CLA1, 1-deoxy-D-xylulose-5-phosphate synthase 1, chloroplastic in Oryza sativa

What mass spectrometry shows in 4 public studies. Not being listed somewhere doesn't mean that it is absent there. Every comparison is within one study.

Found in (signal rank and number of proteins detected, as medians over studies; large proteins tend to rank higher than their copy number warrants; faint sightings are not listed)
• leaf (Oryza sativa with Magnaporthe oryzae); no. 730 of 2300 (1 study)
• leaf; no. 3400 of 6200 (3 studies, 560 to 4900)
• shoot; no. 2900 of 4300 (1 study)
• shoot (Oryza sativa with Rhizoctonia solani); no. 2900 of 4300 (1 study)